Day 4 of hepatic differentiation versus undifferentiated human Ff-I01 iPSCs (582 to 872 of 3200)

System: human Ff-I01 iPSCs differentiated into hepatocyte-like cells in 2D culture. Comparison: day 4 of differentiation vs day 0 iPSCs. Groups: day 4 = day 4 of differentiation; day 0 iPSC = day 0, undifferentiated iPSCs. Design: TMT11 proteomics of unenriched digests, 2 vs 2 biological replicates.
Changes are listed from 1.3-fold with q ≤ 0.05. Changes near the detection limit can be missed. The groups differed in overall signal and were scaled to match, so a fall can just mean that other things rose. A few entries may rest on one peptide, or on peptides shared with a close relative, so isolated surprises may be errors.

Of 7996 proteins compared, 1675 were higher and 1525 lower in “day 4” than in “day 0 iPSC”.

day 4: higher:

| Gene name | Protein | Factor | Consistent replicates |
| --- | --- | --- | --- |
| MAFG | Transcription factor MafG | 3.6-fold | 2/2 |
| DNAJC25 | DnaJ homolog subfamily C member 25 | 3.6-fold | 2/2 |
| INPP4A | Type I inositol 3,4-bisphosphate 4-phosphatase | 3.5-fold | 2/2 |
| SLC33A1 | Acetyl-coenzyme A transporter 1 | 3.5-fold | 2/2 |
| MANF | Mesencephalic astrocyte-derived neurotrophic factor | 3.5-fold | 2/2 |
| PAQR7 | Membrane progestin receptor alpha | 3.5-fold | 2/2 |
| RASSF8 | Ras association domain-containing protein 8 | 3.5-fold | 2/2 |
| ANXA1 | Annexin | 3.5-fold | 2/2 |
| L1CAM | Neural cell adhesion molecule L1 | 3.5-fold | 2/2 |
| PCBP4 | Poly(rC)-binding protein 4 | 3.5-fold | 2/2 |
| TNFAIP2 | Tumor necrosis factor alpha-induced protein 2 | 3.5-fold | 2/2 |
| TNRC18 | Trinucleotide repeat-containing gene 18 protein | 3.5-fold | 2/2 |
| SGPL1 | Sphingosine-1-phosphate lyase 1 | 3.5-fold | 2/2 |
| IFRD1 | Interferon-related developmental regulator 1 | 3.5-fold | 2/2 |
| UBAC2 | Ubiquitin-associated domain-containing protein 2 | 3.5-fold | 2/2 |
| GREB1 | Protein GREB1 | 3.5-fold | 2/2 |
| PLIN2 | Perilipin-2 | 3.4-fold | 2/2 |
| PRXL2A | Peroxiredoxin-like 2A | 3.4-fold | 2/2 |
| PHLDA3 | Pleckstrin homology-like domain family A member 3 | 3.4-fold | 2/2 |
| ARHGAP42 | Rho GTPase-activating protein 42 | 3.4-fold | 2/2 |
| FZD4 | Frizzled-4 | 3.4-fold | 2/2 |
| PPFIBP2 | Liprin-beta-2 | 3.4-fold | 2/2 |
| CCDC141 | Coiled-coil domain-containing protein 141 | 3.4-fold | 2/2 |
| F3 | Tissue factor | 3.4-fold | 2/2 |
| GDPD1 | Lysophospholipase D GDPD1 | 3.4-fold | 2/2 |
| C18orf32 | UPF0729 protein C18orf32 | 3.4-fold | 2/2 |
| CLTB | Clathrin light chain B | 3.4-fold | 2/2 |
| ENO3 | Beta-enolase | 3.3-fold | 2/2 |
| CBR1 | Carbonyl reductase [NADPH] 1 | 3.3-fold | 2/2 |
| TUBB3 | Tubulin beta-3 chain | 3.3-fold | 2/2 |
| MYORG | Myogenesis-regulating glycosidase | 3.3-fold | 2/2 |
| PPP1R13L | RelA-associated inhibitor | 3.3-fold | 2/2 |
| VEZT | Vezatin | 3.3-fold | 2/2 |
| VIPR1 | Vasoactive intestinal polypeptide receptor 1 | 3.3-fold | 2/2 |
| AGO3 | Protein argonaute-3 | 3.3-fold | 2/2 |
| MAP2K3 | Dual specificity mitogen-activated protein kinase kinase 3 | 3.3-fold | 2/2 |
| CORO2A | Coronin-2A | 3.3-fold | 2/2 |
| MCF2L2 | Probable guanine nucleotide exchange factor MCF2L2 | 3.3-fold | 2/2 |
| LAMB1 | Laminin subunit beta-1 | 3.3-fold | 2/2 |
| CLIC6 | Chloride intracellular channel protein 6 | 3.3-fold | 2/2 |
| FGD6 | FYVE, RhoGEF and PH domain-containing protein 6 | 3.3-fold | 2/2 |
| SNX16 | Sorting nexin-16 | 3.3-fold | 2/2 |
| AGL | Glycogen debranching enzyme | 3.3-fold | 2/2 |
| RHPN2 | Rhophilin-2 | 3.3-fold | 2/2 |
| GSTA1 | Glutathione S-transferase A1 | 3.3-fold | 2/2 |
| J3KR12 | Uncharacterized protein | 3.3-fold | 2/2 |
| BCORL1 | BCL-6 corepressor-like protein 1 | 3.3-fold | 2/2 |
| PKM | Pyruvate kinase PKM | 3.2-fold | 2/2 |
| DHCR7 | 7-dehydrocholesterol reductase | 3.2-fold | 2/2 |
| HMGN2 | Non-histone chromosomal protein HMG-17 | 3.2-fold | 2/2 |
| MMGT1 | ER membrane protein complex subunit 5 | 3.2-fold | 2/2 |
| COL4A1 | Collagen alpha-1(IV) chain | 3.2-fold | 2/2 |
| SARAF | Store-operated calcium entry-associated regulatory factor | 3.2-fold | 2/2 |
| NCLN | BOS complex subunit NCLN | 3.2-fold | 2/2 |
| HSD17B12 | Very-long-chain 3-oxoacyl-CoA reductase | 3.2-fold | 2/2 |
| TMEM120B | Transmembrane protein 120B | 3.2-fold | 2/2 |
| BRI3BP | BRI3-binding protein | 3.2-fold | 2/2 |
| PHACTR2 | Phosphatase and actin regulator | 3.2-fold | 2/2 |
| H1-5 | Histone H1.5 | 3.2-fold | 2/2 |
| MAGT1 | Dolichyl-diphosphooligosaccharide--protein glycosyltransferase subunit MAGT1 | 3.2-fold | 2/2 |
| LRRC3 | Leucine-rich repeat-containing protein 3 | 3.2-fold | 2/2 |
| BAG3 | BAG family molecular chaperone regulator 3 | 3.2-fold | 2/2 |
| OSTC | Oligosaccharyltransferase complex subunit OSTC | 3.2-fold | 2/2 |
| DHRS7 | Dehydrogenase/reductase SDR family member 7 | 3.1-fold | 2/2 |
| ZBTB40 | Zinc finger and BTB domain-containing protein 40 | 3.1-fold | 2/2 |
| RIPK4 | Receptor-interacting serine/threonine-protein kinase 4 | 3.1-fold | 2/2 |
| ANXA5 | Annexin A5 | 3.1-fold | 2/2 |
| SLC39A8 | Metal cation symporter ZIP8 | 3.1-fold | 2/2 |
| KLC3 | Kinesin light chain 3 | 3.1-fold | 2/2 |
| ZMPSTE24 | CAAX prenyl protease 1 homolog | 3.1-fold | 2/2 |
| CPE | Carboxypeptidase E | 3.1-fold | 2/2 |
| C2CD2L | Phospholipid transfer protein C2CD2L | 3.1-fold | 2/2 |
| TANC1 | Protein TANC1 | 3.1-fold | 2/2 |
| WARS1 | Tryptophan--tRNA ligase, cytoplasmic | 3.1-fold | 2/2 |
| MACROH2A2 | Core histone macro-H2A.2 | 3.1-fold | 2/2 |
| TRIQK | Triple QxxK/R motif-containing protein | 3.1-fold | 2/2 |
| ERG28 | Ergosterol biosynthetic protein 28 homolog | 3.1-fold | 2/2 |
| PRDM2 | PR domain zinc finger protein 2 | 3.1-fold | 2/2 |
| SEC22B | Vesicle-trafficking protein SEC22b | 3.1-fold | 2/2 |
| CDS2 | Phosphatidate cytidylyltransferase 2 | 3.1-fold | 2/2 |
| EFHD1 | EF-hand domain-containing protein D1 | 3.1-fold | 2/2 |
| ARL6IP5 | PRA1 family protein 3 | 3.1-fold | 2/2 |
| PROSER2 | Proline and serine-rich protein 2 | 3.1-fold | 2/2 |
| GPAT4 | Glycerol-3-phosphate acyltransferase 4 | 3.1-fold | 2/2 |
| COL4A5 | Collagen alpha-5(IV) chain | 3.1-fold | 2/2 |
| COL6A2 | Collagen alpha-2(VI) chain | 3.1-fold | 2/2 |
| RHBDD2 | Rhomboid domain-containing protein 2 | 3.1-fold | 2/2 |
| TBC1D24 | TBC1 domain family member 24 | 3.1-fold | 2/2 |
| NCEH1 | Neutral cholesterol ester hydrolase 1 | 3.1-fold | 2/2 |
| KCNK1 | Potassium channel subfamily K member 1 | 3.1-fold | 2/2 |
| NOTCH2 | Notch homolog 2 N-terminal-like protein | 3.1-fold | 2/2 |
| RRBP1 | Ribosome-binding protein 1 | 3-fold | 2/2 |
| CDIPT | CDP-diacylglycerol--inositol 3-phosphatidyltransferase | 3-fold | 2/2 |
| GAB2 | GRB2-associated-binding protein 2 | 3-fold | 2/2 |
| EMC7 | Endoplasmic reticulum membrane protein complex subunit 7 | 3-fold | 2/2 |
| CELF2 | CUGBP Elav-like family member 2 | 3-fold | 2/2 |
| ZFP36 | Tristetraprolin | 3-fold | 2/2 |
| C19orf47 | Uncharacterized protein C19orf47 | 3-fold | 2/2 |
| JMJD6 | Bifunctional arginine demethylase and lysyl-hydroxylase JMJD6 | 3-fold | 2/2 |
| ETV3 | ETS translocation variant 3 | 3-fold | 2/2 |
| ITGB5 | Integrin beta-5 | 3-fold | 2/2 |
| NSDHL | Sterol-4-alpha-carboxylate 3-dehydrogenase, decarboxylating | 3-fold | 2/2 |
| LIFR | Leukemia inhibitory factor receptor | 3-fold | 2/2 |
| FAF2 | FAS-associated factor 2 | 3-fold | 2/2 |
| DNAJC16 | DnaJ homolog subfamily C member 16 | 3-fold | 2/2 |
| PLPP6 | Polyisoprenoid diphosphate/phosphate phosphohydrolase PLPP6 | 3-fold | 2/2 |
| GAS2L1 | GAS2-like protein 1 | 3-fold | 2/2 |
| LEMD2 | LEM domain-containing protein 2 | 3-fold | 2/2 |
| MATN3 | Matrilin-3 | 3-fold | 2/2 |
| CGREF1 | Cell growth regulator with EF hand domain protein 1 | 3-fold | 2/2 |
| DNAJC3 | DnaJ homolog subfamily C member 3 | 3-fold | 2/2 |
| TSKU | Tsukushi | 3-fold | 2/2 |
| STIM1 | Stromal interaction molecule 1 | 3-fold | 2/2 |
| HSPG2 | Basement membrane-specific heparan sulfate proteoglycan core protein | 3-fold | 2/2 |
| FOXH1 | Forkhead box protein H1 | 3-fold | 2/2 |
| TMEM131 | Transmembrane protein 131 | 3-fold | 2/2 |
| DHRS7B | Dehydrogenase/reductase SDR family member 7B | 3-fold | 2/2 |
| EOGT | EGF domain-specific O-linked N-acetylglucosamine transferase | 3-fold | 2/2 |
| CACNB3 | Voltage-dependent L-type calcium channel subunit beta-3 | 2.9-fold | 2/2 |
| SEC61G | Protein transport protein Sec61 subunit gamma | 2.9-fold | 2/2 |
| FSCN1 | Fascin | 2.9-fold | 2/2 |
| DOLPP1 | Dolichyldiphosphatase 1 | 2.9-fold | 2/2 |
| SLC25A44 | Solute carrier family 25 member 44 | 2.9-fold | 2/2 |
| TMEM161A | Transmembrane protein 161A | 2.9-fold | 2/2 |
| ABCD4 | Lysosomal cobalamin transporter ABCD4 | 2.9-fold | 2/2 |
| DNAJC6 | Auxilin | 2.9-fold | 2/2 |
| SQLE | Squalene monooxygenase | 2.9-fold | 2/2 |
| TMX3 | Protein disulfide-isomerase TMX3 | 2.9-fold | 2/2 |
| PDIA5 | Protein disulfide-isomerase A5 | 2.9-fold | 2/2 |
| SMPD4 | Sphingomyelin phosphodiesterase 4 | 2.9-fold | 2/2 |
| ARV1 | Protein ARV1 | 2.9-fold | 2/2 |
| ABHD16A | Abhydrolase domain-containing protein 16A | 2.9-fold | 2/2 |
| HNF1B | Hepatocyte nuclear factor 1-beta | 2.9-fold | 2/2 |
| FKBP14 | Peptidyl-prolyl cis-trans isomerase FKBP14 | 2.9-fold | 2/2 |
| WLS | Protein wntless homolog | 2.9-fold | 2/2 |
| CLK1 | Dual specificity protein kinase CLK1 | 2.9-fold | 2/2 |
| TMEM170A | Transmembrane protein 170A | 2.9-fold | 2/2 |
| GNG10 | Guanine nucleotide-binding protein G(I)/G(S)/G(O) subunit gamma-10 | 2.9-fold | 2/2 |
| TCIRG1 | V-type proton ATPase 116 kDa subunit a 3 | 2.9-fold | 2/2 |
| EEF1A2 | Elongation factor 1-alpha 2 | 2.9-fold | 2/2 |
| TOR1AIP2 | Torsin-1A-interacting protein 2 | 2.9-fold | 2/2 |
| HSPA5 | Endoplasmic reticulum chaperone BiP | 2.9-fold | 2/2 |
| SURF4 | Surfeit locus protein 4 | 2.9-fold | 2/2 |
| GPR180 | Integral membrane protein GPR180 | 2.9-fold | 2/2 |
| CAMK2D | Calcium/calmodulin-dependent protein kinase type II subunit delta | 2.8-fold | 2/2 |

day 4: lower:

| Gene | Name | Factor | Consistent replicates |
| --- | --- | --- | --- |
| WDR35 | WD repeat-containing protein 35 | 2.4-fold | 2/2 |
| SOX13 | Transcription factor SOX-13 | 2.4-fold | 2/2 |
| ZWINT | Outer kinetochore KNL1 complex subunit ZWINT | 2.4-fold | 2/2 |
| GLUL | Glutamine synthetase | 2.4-fold | 2/2 |
| NLRP2 | NACHT, LRR and PYD domains-containing protein 2 | 2.4-fold | 2/2 |
| PALS2 | Protein PALS2 | 2.4-fold | 2/2 |
| NCDN | Neurochondrin | 2.4-fold | 2/2 |
| CCDC6 | Coiled-coil domain-containing protein 6 | 2.4-fold | 2/2 |
| IDH2 | Isocitrate dehydrogenase [NADP], mitochondrial | 2.4-fold | 2/2 |
| ARFGEF1 | Brefeldin A-inhibited guanine nucleotide-exchange protein 1 | 2.4-fold | 2/2 |
| DPYSL3 | Dihydropyrimidinase-related protein 3 | 2.4-fold | 2/2 |
| TCF12 | Transcription factor 12 | 2.4-fold | 2/2 |
| ENDOG | Endonuclease G, mitochondrial | 2.4-fold | 2/2 |
| BDH2 | Dehydrogenase/reductase SDR family member 6 | 2.4-fold | 2/2 |
| STK4 | Serine/threonine-protein kinase 4 | 2.4-fold | 2/2 |
| TBC1D15 | TBC1 domain family member 15 | 2.4-fold | 2/2 |
| TERF1 | Telomeric repeat-binding factor 1 | 2.4-fold | 2/2 |
| DHRS11 | Dehydrogenase/reductase SDR family member 11 | 2.4-fold | 2/2 |
| MID1 | E3 ubiquitin-protein ligase Midline-1 | 2.4-fold | 2/2 |
| SHROOM3 | Protein Shroom3 | 2.4-fold | 2/2 |
| KRTCAP3 | Keratinocyte-associated protein 3 | 2.4-fold | 2/2 |
| UBE2S | Ubiquitin-conjugating enzyme E2 S | 2.4-fold | 2/2 |
| CENPO | Centromere protein O | 2.4-fold | 2/2 |
| LYN | Tyrosine-protein kinase Lyn | 2.4-fold | 2/2 |
| KIF11 | Kinesin-like protein KIF11 | 2.4-fold | 2/2 |
| CHN1 | N-chimaerin | 2.3-fold | 2/2 |
| KDM3B | Lysine-specific demethylase 3B | 2.3-fold | 2/2 |
| USP4 | Ubiquitin carboxyl-terminal hydrolase 4 | 2.3-fold | 2/2 |
| CHAF1A | Chromatin assembly factor 1 subunit A | 2.3-fold | 2/2 |
| TNKS1BP1 | 182 kDa tankyrase-1-binding protein | 2.3-fold | 2/2 |
| ZMAT4 | Zinc finger matrin-type protein 4 | 2.3-fold | 2/2 |
| PPP3CA | Protein phosphatase 3 catalytic subunit alpha | 2.3-fold | 2/2 |
| EPHA1 | Ephrin type-A receptor 1 | 2.3-fold | 2/2 |
| UGT8 | 2-hydroxyacylsphingosine 1-beta-galactosyltransferase | 2.3-fold | 2/2 |
| MYO6 | Myosin VI | 2.3-fold | 2/2 |
| DNPH1 | 2-deoxynucleoside 5-phosphate N-hydrolase 1 | 2.3-fold | 2/2 |
| CD200 | OX-2 membrane glycoprotein | 2.3-fold | 2/2 |
| ANLN | Anillin | 2.3-fold | 2/2 |
| MAD2L2 | Mitotic spindle assembly checkpoint protein MAD2B | 2.3-fold | 2/2 |
| FSTL1 | Follistatin-related protein 1 | 2.3-fold | 2/2 |
| ACBD6 | Acyl-CoA-binding domain-containing protein 6 | 2.3-fold | 2/2 |
| NAB1 | NGFI-A-binding protein 1 | 2.3-fold | 2/2 |
| IFT74 | Intraflagellar transport protein 74 homolog | 2.3-fold | 2/2 |
| CAD | CAD protein | 2.3-fold | 2/2 |
| NMRAL1 | NmrA-like family domain-containing protein 1 | 2.3-fold | 2/2 |
| CHAF1B | Chromatin assembly factor 1 subunit B | 2.3-fold | 2/2 |
| UBE2E1 | Ubiquitin-conjugating enzyme E2 E1 | 2.3-fold | 2/2 |
| RABL6 | Rab-like protein 6 | 2.3-fold | 2/2 |
| ACY1 | Aminoacylase-1 | 2.3-fold | 2/2 |
| SNTB1 | Beta-1-syntrophin | 2.3-fold | 2/2 |
| CUTA | Protein CutA | 2.3-fold | 2/2 |
| NOS1AP | Carboxyl-terminal PDZ ligand of neuronal nitric oxide synthase protein | 2.3-fold | 2/2 |
| PCDH1 | Protocadherin-1 | 2.3-fold | 2/2 |
| MPDZ | Multiple PDZ domain protein | 2.3-fold | 2/2 |
| PPM1B | Protein phosphatase 1B | 2.3-fold | 2/2 |
| CTNNAL1 | Alpha-catulin | 2.3-fold | 2/2 |
| FRAT2 | GSK-3-binding protein FRAT2 | 2.3-fold | 2/2 |
| SARG | Specifically androgen-regulated gene protein | 2.3-fold | 2/2 |
| CEP43 | Centrosomal protein 43 | 2.3-fold | 2/2 |
| ENOSF1 | Mitochondrial enolase superfamily member 1 | 2.3-fold | 2/2 |
| SAAL1 | Protein SAAL1 | 2.3-fold | 2/2 |
| ARFGEF3 | Brefeldin A-inhibited guanine nucleotide-exchange protein 3 | 2.3-fold | 2/2 |
| SMYD5 | Protein-lysine N-trimethyltransferase SMYD5 | 2.3-fold | 2/2 |
| DDB1 | DNA damage-binding protein 1 | 2.3-fold | 2/2 |
| UBE2G1 | Ubiquitin-conjugating enzyme E2 G1 | 2.3-fold | 2/2 |
| KIF22 | Kinesin-like protein KIF22 | 2.3-fold | 2/2 |
| AOX1 | Aldehyde oxidase | 2.3-fold | 2/2 |
| PALM2AKAP2 | PALM2-AKAP2 fusion protein | 2.3-fold | 2/2 |
| POLE3 | DNA polymerase epsilon subunit 3 | 2.3-fold | 2/2 |
| WDFY2 | WD repeat and FYVE domain-containing protein 2 | 2.3-fold | 2/2 |
| RIF1 | Telomere-associated protein RIF1 | 2.3-fold | 2/2 |
| SBF2 | Myotubularin-related protein 13 | 2.3-fold | 2/2 |
| HACL1 | 2-hydroxyacyl-CoA lyase 1 | 2.3-fold | 2/2 |
| AKAP1 | A-kinase anchor protein 1, mitochondrial | 2.3-fold | 2/2 |
| PTBP2 | Polypyrimidine tract-binding protein 2 | 2.3-fold | 2/2 |
| SLC27A2 | Long-chain fatty acid transport protein 2 | 2.3-fold | 2/2 |
| NUDT1 | Oxidized purine nucleoside triphosphate hydrolase | 2.3-fold | 2/2 |
| TSPAN6 | Tetraspanin-6 | 2.3-fold | 2/2 |
| KCTD12 | BTB/POZ domain-containing protein KCTD12 | 2.3-fold | 2/2 |
| CKS1B | Cyclin-dependent kinases regulatory subunit | 2.3-fold | 2/2 |
| PCCB | Propionyl-CoA carboxylase beta chain, mitochondrial | 2.3-fold | 2/2 |
| HPRT1 | Hypoxanthine-guanine phosphoribosyltransferase | 2.3-fold | 2/2 |
| GPN1 | GPN-loop GTPase 1 | 2.3-fold | 2/2 |
| APBA2 | Amyloid-beta A4 precursor protein-binding family A member 2 | 2.3-fold | 2/2 |
| PEBP1 | Phosphatidylethanolamine-binding protein 1 | 2.3-fold | 2/2 |
| PRIM2 | DNA primase large subunit | 2.3-fold | 2/2 |
| ARHGEF40 | Rho guanine nucleotide exchange factor 40 | 2.2-fold | 2/2 |
| CCDC25 | Coiled-coil domain-containing protein 25 | 2.2-fold | 2/2 |
| FIBP | Acidic fibroblast growth factor intracellular-binding protein | 2.2-fold | 2/2 |
| MSANTD3 | Myb/SANT-like DNA-binding domain-containing protein 3 | 2.2-fold | 2/2 |
| CPN1 | Carboxypeptidase N catalytic chain | 2.2-fold | 2/2 |
| SMAD1 | Mothers against decapentaplegic homolog 1 | 2.2-fold | 2/2 |
| CPVL | Probable serine carboxypeptidase CPVL | 2.2-fold | 2/2 |
| IMPACT | Protein IMPACT | 2.2-fold | 2/2 |
| GPR75-ASB3 | Ankyrin repeat and SOCS box protein 3 | 2.2-fold | 2/2 |
| FAH | Fumarylacetoacetase | 2.2-fold | 2/2 |
| METAP2 | Methionine aminopeptidase 2 | 2.2-fold | 2/2 |
| CMC4 | Cx9C motif-containing protein 4 | 2.2-fold | 2/2 |
| RIC8B | Synembryn-B | 2.2-fold | 2/2 |
| ACAD10 | Acyl-CoA dehydrogenase family member 10 | 2.2-fold | 2/2 |
| UHRF1 | E3 ubiquitin-protein ligase UHRF1 | 2.2-fold | 2/2 |
| PDE9A | High affinity cGMP-specific 3',5'-cyclic phosphodiesterase 9A | 2.2-fold | 2/2 |
| FXN | Frataxin, mitochondrial | 2.2-fold | 2/2 |
| FANCA | Fanconi anemia group A protein | 2.2-fold | 2/2 |
| PROSER1 | Proline and serine-rich protein 1 | 2.2-fold | 2/2 |
| FAM234A | Protein FAM234A | 2.2-fold | 2/2 |
| KLRG2 | Killer cell lectin-like receptor subfamily G member 2 | 2.2-fold | 2/2 |
| ADA | Adenosine deaminase | 2.2-fold | 2/2 |
| PASK | PAS domain-containing serine/threonine-protein kinase | 2.2-fold | 2/2 |
| CMBL | Carboxymethylenebutenolidase homolog | 2.2-fold | 2/2 |
| RIDA | 2-iminobutanoate/2-iminopropanoate deaminase | 2.2-fold | 2/2 |
| MTBP | Mdm2-binding protein | 2.2-fold | 2/2 |
| DSCC1 | Sister chromatid cohesion protein DCC1 | 2.2-fold | 2/2 |
| CTBP2 | C-terminal-binding protein 2 | 2.2-fold | 2/2 |
| NASP | Nuclear autoantigenic sperm protein | 2.2-fold | 2/2 |
| CCDC77 | Coiled-coil domain-containing protein 77 | 2.2-fold | 2/2 |
| ARHGAP35 | Rho GTPase-activating protein 35 | 2.2-fold | 2/2 |
| KCTD3 | BTB/POZ domain-containing protein KCTD3 | 2.2-fold | 2/2 |
| ASPM | Abnormal spindle-like microcephaly-associated protein | 2.2-fold | 2/2 |
| REXO2 | Oligoribonuclease, mitochondrial | 2.2-fold | 2/2 |
| SARDH | Sarcosine dehydrogenase, mitochondrial | 2.2-fold | 2/2 |
| MPND | MPN domain-containing protein | 2.2-fold | 2/2 |
| GGCT | Gamma-glutamylcyclotransferase | 2.2-fold | 2/2 |
| POLE | DNA polymerase | 2.2-fold | 2/2 |
| SIRT5 | NAD-dependent protein deacylase sirtuin-5, mitochondrial | 2.2-fold | 2/2 |
| KCT2 | Keratinocyte-associated transmembrane protein 2 | 2.2-fold | 2/2 |
| COQ5 | 2-methoxy-6-polyprenyl-1,4-benzoquinol methylase, mitochondrial | 2.2-fold | 2/2 |
| AGMAT | Guanidino acid hydrolase, mitochondrial | 2.2-fold | 2/2 |
| PSMG4 | Proteasome assembly chaperone 4 | 2.2-fold | 2/2 |
| C1RL | Complement C1r subcomponent-like protein | 2.2-fold | 2/2 |
| GSTM4 | Glutathione S-transferase Mu 4 | 2.2-fold | 2/2 |
| AURKA | Aurora kinase A | 2.2-fold | 2/2 |
| SOD2 | Superoxide dismutase [Mn], mitochondrial | 2.2-fold | 2/2 |
| SLC2A10 | Solute carrier family 2, facilitated glucose transporter member 10 | 2.2-fold | 2/2 |
| UBR5 | E3 ubiquitin-protein ligase UBR5 | 2.2-fold | 2/2 |
| CAPRIN1 | Caprin-1 | 2.2-fold | 2/2 |
| FGFR1 | Fibroblast growth factor receptor 1 | 2.2-fold | 2/2 |
| REPIN1 | DNA-binding protein REPIN1 | 2.2-fold | 2/2 |
| EHMT2 | Histone-lysine N-methyltransferase EHMT2 | 2.2-fold | 2/2 |
| GPATCH4 | G patch domain-containing protein 4 | 2.2-fold | 2/2 |
| OXCT1 | Succinyl-CoA:3-ketoacid coenzyme A transferase 1, mitochondrial | 2.2-fold | 2/2 |
| ITM2B | Integral membrane protein 2B | 2.2-fold | 2/2 |
| ADGRL1 | Adhesion G protein-coupled receptor L1 | 2.2-fold | 2/2 |
| NOPCHAP1 | NOP protein chaperone 1 | 2.2-fold | 2/2 |
| ZFYVE9 | Zinc finger FYVE domain-containing protein 9 | 2.1-fold | 2/2 |
| LAP3 | Cytosol aminopeptidase | 2.1-fold | 2/2 |